Title: Rho GTPase-activating protein 7 (DLC1) in Homo sapiens [Q96QB1]

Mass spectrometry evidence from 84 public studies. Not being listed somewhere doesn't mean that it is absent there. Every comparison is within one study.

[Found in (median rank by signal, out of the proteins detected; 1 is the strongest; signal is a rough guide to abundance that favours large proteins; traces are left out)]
bone marrow mesenchymal progenitor cells | no. 140 of 3500 (1 study)
1321N1 cells | no. 2700 of 11000 (1 study)
kidney tubular epithelial cells | no. 2600 of 9200 (1 study)
hCMEC/D3 cells | no. 1600 of 3200 (1 study)
TIG-3 cells | no. 2400 of 6700 (1 study)
1BR3-hTERT cells | no. 2500 of 7400 (1 study)
decidua | no. 1300 of 1900 (1 study)
hTERT RPE-1 cells | no. 2900 of 7800 (2 studies, 2200 to 3700)
RKO cells | no. 2900 of 7100 (4 studies, 2000 to 4400)
mesenchymal stem cells | no. 3000 of 6900 (2 studies, 2800 to 3200)
mesangial cells | no. 3000 of 6800 (1 study)
HFFF-TERT fibroblasts (Homo sapiens with human cytomegalovirus) | no. 2800 of 5800 (1 study)
MRC-5 cells (Homo sapiens with Simian adenovirus Y25 with Severe acute respiratory syndrome coronavirus 2) | no. 2900 of 5900 (1 study)
BJ-5ta cells | no. 3200 of 6400 (1 study)
MRC-5 cells | no. 2700 of 4700 (2 studies, 2400 to 3100)
synovial membrane | no. 3400 of 7000 (1 study)
MEL202 R625G-DEG cells | no. 3600 of 7900 (1 study)
iPSC-derived macrophages | no. 3900 of 9100 (1 study)
LX-2 cells | no. 3700 of 7300 (2 studies, 2800 to 4500)
HFFF-TERT fibroblasts (Homo sapiens with Vaccinia virus) | no. 3600 of 6900 (2 studies, 3500 to 3600)
blood outgrowth endothelial cells | no. 4000 of 8300 (1 study)
foreskin fibroblasts | no. 3900 of 7200 (1 study)
induced pluripotent stem cells | no. 3900 of 7200 (2 studies, 3400 to 4500)
HFFF-TERT fibroblasts | no. 3900 of 6900 (2 studies, 3800 to 3900)
fibroblasts (Homo sapiens with Murine respirovirus) | no. 4100 of 7300 (1 study)
HMC3 cells | no. 4300 of 8200 (1 study)
cholangiocytes | no. 4200 of 7500 (1 study)
MDA-MB-231 cells | no. 4400 of 8000 (2 studies, 2600 to 6200)
fibroblasts | no. 4200 of 7500 (2 studies, 4100 to 4400)
iPSC-derived endothelial cells | no. 4000 of 6700 (1 study)
aortic endothelial cells | no. 4700 of 8600 (1 study)
bone marrow mesenchymal stem cells | no. 4400 of 7100 (1 study)
soleus muscle | no. 4000 of 5800 (1 study)
liver endothelial cells | no. 4900 of 8400 (1 study)
LM2 cells | no. 4600 of 7400 (1 study)
HT-1080 cells | no. 5000 of 8900 (1 study)
HT-29 cells | no. 4400 of 6800 (1 study)
kidney endothelial cells | no. 5100 of 8500 (1 study)
lung endothelial cells | no. 5100 of 8500 (1 study)
IMR-90 cells | no. 4900 of 7500 (1 study)
LPS141 cells | no. 4600 of 6600 (1 study)
cardiac endothelial cells | no. 5200 of 8400 (1 study)
Huh7 cells | no. 5600 of 9500 (2 studies)
osteoblasts | no. 4900 of 7100 (1 study)
MD55A3 cells | no. 5200 of 7700 (1 study)
endothelial colony forming cells | no. 5400 of 8300 (1 study)
HEK293 cells | no. 6200 of 11000 (1 study)
HepG2 cells | no. 5400 of 8200 (4 studies, 4600 to 5700)
breast | no. 5100 of 7300 (1 study)
LS180 cells | no. 6400 of 11000 (1 study)
lentoid bodies | no. 5700 of 8700 (1 study)
brain endothelial cells | no. 5700 of 8500 (1 study)
HUVEC | no. 5900 of 8900 (2 studies, 5800 to 6000)
HCT116 cells | no. 6600 of 11000 (1 study)

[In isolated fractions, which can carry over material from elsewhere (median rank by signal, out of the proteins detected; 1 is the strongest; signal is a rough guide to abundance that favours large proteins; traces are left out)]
fibroblasts, cytosol | no. 1500 of 6100 (1 study)
fibroblasts, cytosol (Homo sapiens with Murine respirovirus) | no. 1700 of 5900 (1 study)

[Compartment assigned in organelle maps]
nucleus (UniProt gives cytoplasm and cell junction) | CFBE41o- cells

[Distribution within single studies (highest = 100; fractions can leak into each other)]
CAL-51 cells 100, MCF7 cells 49, HCC1143 cells 46, SUM149PT cells 44, down to HCC1419 cells 34
MDA-MB-231 cells 100, MDA-MB-453 cells 34, SUM185PE cells 28, BT-549 cells 27, down to HCC1937 cells 18
RKO cells 100, induced pluripotent stem cells 54, HT-29 cells 34
white adipose tissue 100, stromal vascular fraction 52
RPE1 cells 100, U2OS cells 14, HEK293T cells 7, HCT116 cells 3

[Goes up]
embryoid bodies vs iPSCs [embryoid bodies differentiated from human hi12 iPSCs vs human hi12 induced pluripotent stem cells]: 1.5× (n=3)
polychromatophilic stage vs late basophilic stage [FACS-sorted erythroid cells from in vitro differentiation of human CD34+ hematopoietic stem and progenitor cells]: 1.9× (n=4)
MG132 (from 2 h after infection) vs no MG132, in vaccinia virus infection at 12 h [human HFFF-TERT fibroblasts]: 1.7× (n=3)
CD44 siRNA knockdown vs control [human Hs578T breast cancer cells]: 1.4× (n=3)
elesclomol with CuCl2 vs vehicle (DMSO) [human HT-1080 fibrosarcoma cells]: 1.4× (n=3)
NCGC-6782 (1 µM, 24 h) vs DMSO [human HT-1080 cells]: 3.5× (n=4)
day 1 vs day 0 of neuronal differentiation [H9 human embryonic stem cells differentiating into induced neurons by NGN2 induction]: 2.9× (n=2)
day 2 vs day 0 of neuronal differentiation [H9 human embryonic stem cells differentiating into induced neurons by NGN2 induction]: 1.9× (n=2)
day 4 vs day 0 of neuronal differentiation [H9 human embryonic stem cells differentiating into induced neurons by NGN2 induction]: 2.3× (n=2)
day 6 vs day 0 of neuronal differentiation [H9 human embryonic stem cells differentiating into induced neurons by NGN2 induction]: 4.2× (n=2); this study has 3 more such comparisons
TGFb vs serum-free medium alone [human LX2 hepatic stellate cells]: 2.1× (n=3)
TGF-β1 vs untreated [human LX-2 hepatic stellate cell line lysates]: 2.5× (n=6)
10 µM TBBPA vs DMSO (8 days) [in vitro differentiated human SGBS adipocytes]: 2.1× (n=4)
10 µM TCBPA vs DMSO (8 days) [in vitro differentiated human SGBS adipocytes]: 1.7× (n=4)

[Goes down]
6 Gy irradiation (48 h) vs untreated, in PBRM1 knockout cells [human 1BR3-hTERT immortalized fibroblasts]: 1.8× (n=2)
triple-negative breast tumor vs matched adjacent non-tumor tissue [surgically resected breast tissue from patients with triple-negative breast cancer]: 2× (n=9)
development group (neonates and infants) vs children and adults [brain microvessels isolated from post-mortem human cortex]: 2.8× (n=10)
orthochromatic stage vs polychromatophilic stage [FACS-sorted erythroid cells from in vitro differentiation of human CD34+ hematopoietic stem and progenitor cells]: 3.6× (n=4)
MVA infection (18 h) vs mock-infected [human HFFF-TERT telomerase-immortalised foreskin fibroblasts]: 1.6× (n=2)
MVA infection with cytosine arabinoside (18 h) vs mock-infected [human HFFF-TERT telomerase-immortalised foreskin fibroblasts]: 1.9× (n=2)
RSL3 vs vehicle (DMSO) [human HT-1080 fibrosarcoma cells]: 1.3× (n=3)
replicative senescent vs proliferative, both ATP-supplemented [NP-40-insoluble fraction of human IMR90 lung fibroblasts]: 1.6× (n=4)
serum starvation (0.01% FBS, 1 day) vs complete medium [proliferative early-passage human IMR90 lung fibroblasts]: 1.7× (n=3)
iPSC 201B7 vs parental dermal fibroblasts [human induced pluripotent stem cells 201B7 vs human dermal fibroblasts HDF1388 in culture]: quantified only in Fibroblasts (n=3)
pitavastatin (24 h) vs DMSO, in LacZ-expressing cells [chronically BRAF-inhibitor adapted human K029A melanoma cells]: 1.7× (n=3)
squamous cell carcinoma vs adenocarcinoma [early-stage non-small cell lung cancer tumours]: 1.3× (n=32)
A-83-01 vs no inhibitor, both with TGFb [human LX2 hepatic stellate cells]: 2.5× (n=3)
25% cell-free amniotic fluid vs none, both with TGFb [human LX2 hepatic stellate cells]: 1.7× (n=3)
doxycycline-induced EWSR1-FLI1 knockdown vs untreated [human MHH-ES-1 Ewing sarcoma cells with doxycycline-inducible EWSR1-FLI1 shRNA]: 2.2× (n=3)
doxycycline-induced CDS2 knockout vs DMSO vehicle [human OMM2.5 uveal melanoma cells expressing Cas9 with a doxycycline-inducible CDS2 sgRNA]: 1.5× (n=3)
5 uM brequinar (24 h) vs DMSO [human PaTu-8988T pancreatic cancer cells]: 2.2× (n=3)
JNJ-64619178 plus indisulam (96 h) vs DMSO [human PSN1 pancreatic cancer cells]: 1.5× (n=8)
palbociclib alone (enlarged) vs palbociclib plus Torin1 for 6 days [human RPE1 cells arrested in G1 with palbociclib]: 1.4× (n=3)
10 µM TBBPS vs DMSO (4 days) [in vitro differentiated human SGBS adipocytes]: 1.7× (n=4)
differentiation for 10 days vs undifferentiated, wild type [human SH-SY5Y neuroblastoma cells]: 2.2× (n=3)
SW620 vs SW480 cells [human SW620 colorectal adenocarcinoma cells vs human SW480 colorectal adenocarcinoma cells]: 1.5× (n=3)

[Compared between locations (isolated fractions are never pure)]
blood outgrowth endothelial cells vs umbilical vein endothelial cells, both untreated [Homo sapiens]: 2.5× higher (n=3)
fibroblasts vs iPSCs [Homo sapiens]: 8.3× higher (n=3)
HT-29 cells vs iPSCs [Homo sapiens]: 1.6× lower (n=3)
RKO cells vs iPSCs [Homo sapiens]: 1.9× higher (n=3)
whole adipose tissue vs stromal vascular fraction [Homo sapiens]: 1.8× higher (n=7)

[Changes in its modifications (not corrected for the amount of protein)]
S1254 phosphorylation (Q96QB1): VEGFA (5 min) vs untreated [human coronary artery endothelial cells in culture]: quantified only in VEGFA 5 min (n=4)
S1254 phosphorylation (Q96QB1): VEGFA (15 min) vs untreated [human coronary artery endothelial cells in culture]: quantified only in VEGFA 15 min (n=4)
S146 phosphorylation (Q96QB1): 10% serum (10 min) vs untreated [human cardiac myocytes (HCM) in culture]: 1.7× higher (n=4)
S190 phosphorylation (Q96QB1): 10% serum (10 min) vs untreated [human cardiac myocytes (HCM) in culture]: 5.8× lower (n=4)
S354 phosphorylation (Q96QB1): 10% serum (10 min) vs untreated [human cardiac myocytes (HCM) in culture]: 1.8× higher (n=4)
S415 phosphorylation (Q96QB1): 10% serum (10 min) vs untreated [human cardiac myocytes (HCM) in culture]: 19× lower (n=4)
S517 phosphorylation (Q96QB1): okadaic acid vs untreated [human retinal pigment epithelial cells]: 1.6× lower (n=3)
S517 phosphorylation (Q96QB1): DYRK1A(WT)-SFB overexpression vs parental [human RPE-1 retinal pigment epithelial cells]: 2.6× lower (n=4)
S517 phosphorylation (Q96QB1): kinase-dead DYRK1A(K188R)-SFB vs wild-type DYRK1A-SFB overexpression [human RPE-1 retinal pigment epithelial cells]: 2× higher (n=4)
S523 phosphorylation (Q96QB1): monkeypox virus infection (12 h) vs mock [human foreskin fibroblast HFF-1 cells]: 1.9× higher (n=5)
S523 phosphorylation (Q96QB1): monkeypox virus infection (24 h) vs mock [human foreskin fibroblast HFF-1 cells]: 1.6× lower (n=5)
S523 phosphorylation (Q96QB1): brigatinib (2.5 µM, 24 h) vs untreated [human OVCAR-8 ovarian cancer cells]: 3.2× lower (n=3)
S523 phosphorylation (Q96QB1): USP7 inhibitor (4 h) vs untreated [human retinal pigment epithelial cells]: 1.6× lower (n=2)
S523 phosphorylation (Q96QB1): 2 µM rosiglitazone vs solvent control [differentiated human SGBS adipocytes at day 12]: quantified only in solvent (n=4)
S523 phosphorylation (Q96QB1): differentiated adipocytes (solvent) vs preadipocytes [differentiated human SGBS adipocytes at day 12 vs human SGBS preadipocytes]: 9.2× lower (n=4)
S526 phosphorylation (Q96QB1): monkeypox virus infection (24 h) vs mock [human foreskin fibroblast HFF-1 cells]: 2.1× lower (n=5)
S526 phosphorylation (Q96QB1): long-term estrogen-deprived (LTED) vs parental, both serum-starved and unstimulated [human MCF7 breast cancer cells]: 6.9× lower (n=3)
S526 phosphorylation (Q96QB1): brigatinib (2.5 µM, 24 h) vs untreated [human OVCAR-8 ovarian cancer cells]: 2.3× lower (n=3)
S526 phosphorylation (Q96QB1): USP7 inhibitor (4 h) vs untreated [human retinal pigment epithelial cells]: 1.4× lower (n=2)
S526 phosphorylation (Q96QB1): okadaic acid vs untreated [human retinal pigment epithelial cells]: 1.6× lower (n=3)
S526 phosphorylation (Q96QB1): DYRK1B-SFB overexpression (doxycycline, 36 h) vs DYRK1B control line [human RPE1 epithelial cells]: 1.7× lower (n=2)
S526 phosphorylation (Q96QB1): DYRK1A(WT)-SFB overexpression vs parental [human RPE-1 retinal pigment epithelial cells]: 1.8× lower (n=4)
S526 phosphorylation (Q96QB1): 2 µM rosiglitazone vs solvent control [differentiated human SGBS adipocytes at day 12]: quantified only in solvent (n=4)
S526 phosphorylation (Q96QB1): differentiated adipocytes (solvent) vs preadipocytes [differentiated human SGBS adipocytes at day 12 vs human SGBS preadipocytes]: 10× lower (n=4)
S535 phosphorylation (Q96QB1): brigatinib (2.5 µM, 24 h) vs untreated [human OVCAR-8 ovarian cancer cells]: 2.4× lower (n=3)
S544 phosphorylation (Q96QB1): 10% serum (10 min) vs untreated [human cardiac myocytes (HCM) in culture]: 2.6× higher (n=4)
S548 phosphorylation (Q96QB1): 10% serum (10 min) vs untreated [human cardiac myocytes (HCM) in culture]: 3.7× higher (n=4)
S557 phosphorylation (Q96QB1): DYRK1B-SFB overexpression (doxycycline, 36 h) vs DYRK1B control line [human RPE1 epithelial cells]: 2.6× lower (n=2)
S566 phosphorylation (Q96QB1): 10% serum (10 min) vs untreated [human cardiac myocytes (HCM) in culture]: 2.4× higher (n=4)
S566 phosphorylation (Q96QB1): VEGFA (15 min) vs untreated [human coronary artery endothelial cells in culture]: 2.8× higher (n=4)
S566 phosphorylation (Q96QB1): 10% serum (10 min) vs untreated [human DLD-1 cells]: 4.8× higher (n=4)
S566 phosphorylation (Q96QB1): 10% serum (10 min) vs untreated [human ML-1 cells]: 5.9× higher (n=4)
S566 phosphorylation (Q96QB1): USP7 inhibitor (2 h) vs untreated [human retinal pigment epithelial cells]: 1.4× higher (n=3)
S566 phosphorylation (Q96QB1): USP7 inhibitor (4 h) vs untreated [human retinal pigment epithelial cells]: 1.3× higher (n=2)
S566 phosphorylation (Q96QB1): DYRK1B-SFB overexpression (doxycycline, 36 h) vs DYRK1B control line [human RPE1 epithelial cells]: 1.6× lower (n=2)
S566 phosphorylation (Q96QB1): SCF (8 min) vs untreated [human skin-derived mast cells cultured from skin]: 5× higher (n=3)
S566 phosphorylation (Q96QB1): SCF (30 min) vs untreated [human skin-derived mast cells cultured from skin]: 7.9× higher (n=3)
S566 phosphorylation (Q96QB1): SCF (8 min) vs untreated [human skin-derived mast cells cultured from foreskin tissue]: 5× higher (n=3)
S566 phosphorylation (Q96QB1): SCF (30 min) vs untreated [human skin-derived mast cells cultured from foreskin tissue]: 7.9× higher (n=3)
S566 phosphorylation (Q96QB1): trametinib (1 µM, 2 h) vs DMSO [human WM239a melanoma cells stably expressing BRAF V600E]: 2.7× lower (n=4)
S577 phosphorylation (Q96QB1): 10% serum (10 min) vs untreated [human cardiac myocytes (HCM) in culture]: 1.6× lower (n=4)
S577 phosphorylation (Q96QB1): DYRK1B-SFB overexpression (doxycycline, 36 h) vs DYRK1B control line [human RPE1 epithelial cells]: 1.7× lower (n=2)
S577 phosphorylation (Q96QB1): kinase-dead DYRK1A(K188R)-SFB vs wild-type DYRK1A-SFB overexpression [human RPE-1 retinal pigment epithelial cells]: 1.3× higher (n=4)
S598 phosphorylation (Q96QB1): 10% serum (10 min) vs untreated [human cardiac myocytes (HCM) in culture]: 4.4× higher (n=4)
S598 phosphorylation (Q96QB1): SCF (8 min) vs untreated [human skin-derived mast cells cultured from skin]: quantified only in SCF 8 min (n=3)
S598 phosphorylation (Q96QB1): SCF (30 min) vs untreated [human skin-derived mast cells cultured from skin]: quantified only in SCF 30 min (n=3)
S598 phosphorylation (Q96QB1): SCF (8 min) vs untreated [human skin-derived mast cells cultured from foreskin tissue]: quantified only in SCF 8 min (n=3)
S598 phosphorylation (Q96QB1): SCF (30 min) vs untreated [human skin-derived mast cells cultured from foreskin tissue]: quantified only in SCF 30 min (n=3)
S605 phosphorylation (Q96QB1): 10% serum (10 min) vs untreated [human cardiac myocytes (HCM) in culture]: 8.4× lower (n=4)
S642 phosphorylation (Q96QB1): 10% serum (10 min) vs untreated [human cardiac myocytes (HCM) in culture]: 2.1× lower (n=4)
S642 phosphorylation (Q96QB1): 10% serum (10 min) vs untreated [human HepG2 cells]: 1.8× higher (n=4)
S642 phosphorylation (Q96QB1): SCF (8 min) vs untreated [human skin-derived mast cells cultured from skin]: quantified only in SCF 8 min (n=3)
S642 phosphorylation (Q96QB1): SCF (30 min) vs untreated [human skin-derived mast cells cultured from skin]: quantified only in SCF 30 min (n=3)
S642 phosphorylation (Q96QB1): SCF (8 min) vs untreated [human skin-derived mast cells cultured from foreskin tissue]: quantified only in SCF 8 min (n=3)
S642 phosphorylation (Q96QB1): SCF (30 min) vs untreated [human skin-derived mast cells cultured from foreskin tissue]: quantified only in SCF 30 min (n=3)
S642 phosphorylation (Q96QB1): trametinib (1 µM, 2 h) vs DMSO [human WM239a melanoma cells stably expressing BRAF V600E]: 8.7× lower (n=4)
S733 phosphorylation (Q96QB1): 10% serum (10 min) vs untreated [human cardiac myocytes (HCM) in culture]: 56× lower (n=4)
S828 phosphorylation (Q96QB1): 10% serum (10 min) vs untreated [human cardiac myocytes (HCM) in culture]: 7.5× higher (n=4)
S828 phosphorylation (Q96QB1): SCF (8 min) vs untreated [human skin-derived mast cells cultured from skin]: quantified only in SCF 8 min (n=3)
S842 phosphorylation (Q96QB1): hypoxia and glucose deprivation vs normoxia and glucose-replete [human 5637 bladder cancer cells]: 2.7× higher (n=3)
S842 phosphorylation (Q96QB1): 10% serum (10 min) vs untreated [human cardiac myocytes (HCM) in culture]: 1.7× higher (n=4)
S842 phosphorylation (Q96QB1): 10% serum (10 min) vs untreated [human HepG2 cells]: 1.5× higher (n=4)
S842 phosphorylation (Q96QB1): cisplatin for 24 h vs untreated, V5 control cells [human OVCAR5 ovarian cancer cells]: quantified only in V5 untreated (n=4)
S842 phosphorylation (Q96QB1): 2 µM rosiglitazone vs solvent control [differentiated human SGBS adipocytes at day 12]: 1.7× lower (n=4)
S842 phosphorylation (Q96QB1): differentiated adipocytes (solvent) vs preadipocytes [differentiated human SGBS adipocytes at day 12 vs human SGBS preadipocytes]: 1.9× lower (n=4)
S856 phosphorylation (Q96QB1): brigatinib (2.5 µM, 24 h) vs untreated [human OVCAR-8 ovarian cancer cells]: 1.6× lower (n=3)
S856 phosphorylation (Q96QB1): USP7 inhibitor (2 h) vs untreated [human retinal pigment epithelial cells]: 1.3× higher (n=3)
S856 phosphorylation (Q96QB1): okadaic acid vs untreated [human retinal pigment epithelial cells]: 1.7× lower (n=3)
S856 phosphorylation (Q96QB1): DYRK1A(WT)-SFB overexpression vs parental [human RPE-1 retinal pigment epithelial cells]: 1.8× lower (n=4)
S933 phosphorylation (Q96QB1): USP7 inhibitor (4 h) vs untreated [human retinal pigment epithelial cells]: 1.5× lower (n=2)
S941 phosphorylation (Q96QB1): DYRK1B-SFB overexpression (doxycycline, 36 h) vs DYRK1B control line [human RPE1 epithelial cells]: 1.8× lower (n=2)
S946 phosphorylation (Q96QB1): USP7 inhibitor (2 h) vs untreated [human retinal pigment epithelial cells]: 1.3× lower (n=3)
S946 phosphorylation (Q96QB1): USP7 inhibitor (4 h) vs untreated [human retinal pigment epithelial cells]: 1.6× lower (n=2)
S946 phosphorylation (Q96QB1): okadaic acid vs untreated [human retinal pigment epithelial cells]: 1.8× lower (n=3)
S946 phosphorylation (Q96QB1): DYRK1B-SFB overexpression (doxycycline, 36 h) vs DYRK1B control line [human RPE1 epithelial cells]: 1.4× lower (n=2)
S986 phosphorylation (Q96QB1): RICTOR shRNA vs scrambled shRNA, both after ionizing irradiation [human ACHN kidney cancer cells with RICTOR shRNA vs human ACHN kidney cancer cells with scrambled shRNA]: 2.8× lower (n=4)
S986 phosphorylation (Q96QB1): MK2206 Akt inhibitor vs DMSO, both with IGF1 [human HEK293 cells]: 1.9× lower (n=3)
S986 phosphorylation (Q96QB1): differentiated adipocytes (solvent) vs preadipocytes [differentiated human SGBS adipocytes at day 12 vs human SGBS preadipocytes]: 4.6× lower (n=4)